**Cd5 (T-cell surface glycoprotein CD5), Mus musculus**

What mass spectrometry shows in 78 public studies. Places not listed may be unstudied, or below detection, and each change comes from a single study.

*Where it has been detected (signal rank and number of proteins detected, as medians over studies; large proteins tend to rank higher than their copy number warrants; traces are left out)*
- activated CD4+ T cells [no. 290 of 4600 (2 studies, 280 to 310)]
- naive CD4+ T cells [no. 340 of 3500 (4 studies, 260 to 370)]
- T-cell blasts [no. 380 of 4100 (1 study)]
- CD4+ T cells [no. 610 of 6100 (9 studies, middle half 430 to 740)]
- naive CD8+ T cells [no. 660 of 4700 (2 studies, 560 to 750)]
- thymus [no. 870 of 7800 (3 studies, 610 to 2400)]
- lymph node T cells [no. 840 of 7000 (1 study)]
- CD8+ T cells [no. 860 of 6500 (13 studies, middle half 650 to 1700)]
- splenic CD4+ T cells [no. 520 of 1700 (1 study)]
- T cells [no. 1100 of 5100 (4 studies, 900 to 1700)]
- Th2 cells [no. 1300 of 7200 (2 studies, 1000 to 1600)]
- activated splenocytes [no. 1100 of 5000 (1 study)]
- γδT17 cells [no. 1300 of 6100 (1 study)]
- induced regulatory T cells [no. 1100 of 3800 (1 study)]
- spleen T cells [no. 1000 of 3300 (1 study)]
- pre-B cells [no. 1000 of 3100 (1 study)]
- Th17 cells [no. 2200 of 4600 (2 studies, 590 to 3800)]
- cytotoxic T cells [no. 2800 of 6600 (5 studies, 2300 to 3000)]
- spleen [no. 2800 of 6100 (7 studies, 980 to 4800)]
- BV-2 cells [no. 3900 of 7100 (2 studies, 3400 to 4400)]
- small intestine [no. 4800 of 6900 (1 study)]
- colon [no. 5800 of 8800 (1 study)]

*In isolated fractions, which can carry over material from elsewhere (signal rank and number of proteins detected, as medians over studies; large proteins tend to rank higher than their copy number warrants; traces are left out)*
- induced regulatory T cells, cell surface [no. 13 of 2400 (1 study)]
- T-cell blasts, T-cell immunological synaptosomes [no. 22 of 3300 (1 study)]
- T cells, extracellular vesicles [no. 33 of 620 (1 study)]
- T-cell blasts, exosomes [no. 86 of 3100 (1 study)]
- cytotoxic T cells, extracellular vesicles [no. 120 of 1100 (2 studies, 110 to 120)]
- M1 myeloid leukemia cells, cell surface [no. 100 of 800 (1 study)]
- MH-S cells, extracellular vesicles [no. 610 of 4300 (1 study)]

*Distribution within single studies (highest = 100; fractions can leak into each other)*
- thymus 100, spleen 49

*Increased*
- anti-CD40 (40 h) vs naive, in B cells purified from lymph nodes of adult C57BL/6 mice: quantified only in CD40 (n=3)
- anti-IgM + IL-4 (40 h) vs naive, in B cells purified from lymph nodes of adult C57BL/6 mice: quantified only in IgM + IL-4 (n=3)
- Compound 27 Elovl1 inhibitor (7 days) vs vehicle, in membrane fraction of bone marrow cells from INR leukemic mice co-cultured with bone marrow endothelial cells: 2× (n=3)
- Kdm5b knockout pool vs wild type, in immortalized adult-derived mouse microglial (IMG) cells: 1.8× (n=3)
- LPS (24 h) vs untreated, in wild type cells, in immortalized adult-derived mouse microglial (IMG) cells: 2.7× (n=3)
- LPS (24 h) vs untreated, in Kdm5b knockout cells, in immortalized adult-derived mouse microglial (IMG) cells: 3.2× (n=3)
- 4 weeks vs 1 week of age, in spleen of C57BL/6J mice: 2.9× (n=10)

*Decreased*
- TLR9 ligand added vs none, in wild-type B cells stimulated with anti-IgM and anti-CD40, in splenic CD23+ B cells from mice, purified and stimulated in vitro: 2.8× (n=4)
- TLR9 ligand added vs none, in Rock1 knockout B cells stimulated with anti-IgM and anti-CD40, in splenic CD23+ B cells from mice, purified and stimulated in vitro: 3.3× (n=4)
- PD184352 (2 uM) vs no inhibitor, both GP33-stimulated for 24 h, in CD8 T cells sorted from lymph nodes of P14 TCR-transgenic mice after in vitro peptide stimulation: 2.7× (n=3)
- Dot1l knockout vs wild type, in mouse CD8 T cells activated and expanded in culture for 8 days: 3.5× (n=4)
- SGC-0946 vs DMSO, in mouse CD8 T cells activated and expanded in culture for 8 days: 3.8× (n=4)
- Mycobacterium tuberculosis infection (MOI 5, 24 h) vs uninfected, in J774.2 mouse macrophage cells: 1.6× (n=3)
- MARCH1 overexpression vs control vector, in cell-surface proteins captured from mouse M1 myeloid leukemia cells: 1.9× (n=5)
- cold (5 °C) vs thermoneutral (30 °C), 3 weeks, in subcutaneous white adipose tissue of male C57BL/6J mice: 2× (n=5)

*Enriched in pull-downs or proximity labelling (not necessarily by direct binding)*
- CD6-Strep-tag pull-down vs untagged wild-type control, both unstimulated, in Strep-Tactin pull-downs from long-term expanded primary CD4+ T cells of C57BL/6 mice: 2.3× (n=5)
- CD6-Strep-tag pull-down vs untagged wild-type control, both treated 300 s with pervanadate, in Strep-Tactin pull-downs from long-term expanded primary CD4+ T cells of C57BL/6 mice: 2.5× (n=9)
- CD5-OST pull-down vs wild-type control pull-down, not stimulated, in Strep-Tactin pull-downs from short-term expanded primary CD4+ T cells of mice: 870× (n=3)
- CD5-OST pull-down vs wild-type control pull-down, anti-CD3 and anti-CD4 stimulation for 30 s, in Strep-Tactin pull-downs from short-term expanded primary CD4+ T cells of mice: 2400× (n=3)
- CD5-OST pull-down vs wild-type control pull-down, anti-CD3 and anti-CD4 stimulation for 120 s, in Strep-Tactin pull-downs from short-term expanded primary CD4+ T cells of mice: 700× (n=3)
- CD5-OST pull-down vs wild-type control pull-down, anti-CD3 and anti-CD4 stimulation for 300 s, in Strep-Tactin pull-downs from short-term expanded primary CD4+ T cells of mice: 2300× (n=3)
- CD5-OST pull-down vs wild-type control pull-down, pervanadate for 300 s, in Strep-Tactin pull-downs from short-term expanded primary CD4+ T cells of mice: 1700× (n=3)
- CD2-OST pull-down vs untagged wild-type control, non-stimulated, in Strep-Tactin pull-downs from primary CD4+ T cells of mice: 2.3× (n=3)
- CD3ζ-OST pull-down vs untagged control, both stimulated with N4 for 30 s, in Strep-Tactin pull-downs from short-term expanded OT-I CD8+ T cells of mice: 4.3× (n=3)
- lock-HRP conjugate vs unlinked lock and HRP mixture, on pMHC N4 probes, in streptavidin pull-downs of biotin-tagged proteins from OT-1 CD8+ T cells on DNA tension probe surfaces presenting pMHC N4: 2.5× (n=3)
- CD5 pull-down from wild-type vs Cd5-knockout thymocytes, both pervanadate-treated, in anti-CD5 pull-downs from mouse thymocytes: 7100× (n=8)
- CD5 pull-down from wild-type vs Cd5-knockout thymocytes, both pervanadate for 1 min, in anti-CD5 pull-downs from mouse thymocytes: 390× (n=3)
- CD5 pull-down from wild-type vs Cd5-knockout thymocytes, both pervanadate for 10 min, in anti-CD5 pull-downs from mouse thymocytes: 500× (n=3)

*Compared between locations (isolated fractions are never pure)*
- TIS vs parental cell lysate, in Mus musculus T-cell blasts: 31× higher (n=3)
- exosomes vs parental cell lysate, in Mus musculus T-cell blasts: 14× higher (n=3)
- TIS vs parental cell lysate, in Mus musculus T-cell blasts: 11× higher (n=3)
- exosomes vs parental cell lysate, in Mus musculus T-cell blasts: 12× higher (n=3)
- CD8+ vs CD4+ T-cell blast lysate, in Mus musculus T-cell blasts: 2.6× lower (n=3)
- thymus vs spleen, in Mus musculus: 1.8× higher (n=3)

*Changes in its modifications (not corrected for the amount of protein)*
- T221 O-GalNAc glycosylation (P13379): Galnt3 knockout vs wild type, in submandibular gland of six-month-old female mice: 600× lower (n=2)
- T221 O-GalNAc glycosylation (P13379): Galnt3 knockout vs wild type, in submandibular gland of six-month-old male mice: 2× higher (n=2)
- Y452 phosphorylation (P13379): TCR stimulation (120 s) vs unstimulated, in short-term expanded primary CD4+ T cells from mouse lymph nodes and spleen: 2.3× higher (n=3)
- Y452 phosphorylation (P13379): TCR stimulation (300 s) vs unstimulated, in short-term expanded primary CD4+ T cells from mouse lymph nodes and spleen: 2.6× higher (n=3)
- Y452 phosphorylation (P13379): TCR stimulation (600 s) vs unstimulated, in short-term expanded primary CD4+ T cells from mouse lymph nodes and spleen: 2.9× higher (n=3)